## Bos taurus AP3D1 AP-3 complex subunit delta-1 [Q865S1]

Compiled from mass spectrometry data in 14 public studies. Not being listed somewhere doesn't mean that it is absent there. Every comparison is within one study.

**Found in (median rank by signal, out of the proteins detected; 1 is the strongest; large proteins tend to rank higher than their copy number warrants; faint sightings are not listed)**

- arcuate nucleus: no. 260 of 4300 (1 study)
- kidney: no. 1000 of 5200 (1 study)
- blastocyst: no. 780 of 2200 (2 studies, 650 to 910)
- anterior pituitary: no. 1200 of 3800 (1 study)
- granulosa cells: no. 1200 of 4100 (1 study)
- rumen epithelium: no. 1100 of 3000 (1 study)
- 4-6 cell embryo: no. 890 of 1600 (1 study)
- cerebral cortex: no. 820 of 1200 (1 study)
- MDBK cells: no. 1400 of 3100 (1 study)
- MDBK cells (Bos taurus with Caprine alphaherpesvirus 1): no. 1400 of 3100 (1 study)
- submandibular gland: no. 1400 of 3100 (1 study)
- testis: no. 1800 of 4400 (1 study)
- myoblasts: no. 2000 of 4800 (1 study)
- cumulus cells: no. 1400 of 2100 (1 study)

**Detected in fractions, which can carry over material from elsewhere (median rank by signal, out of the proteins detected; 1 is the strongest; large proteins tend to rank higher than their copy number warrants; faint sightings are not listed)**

- fetal bovine serum, small extracellular vesicles: no. 240 of 800 (1 study)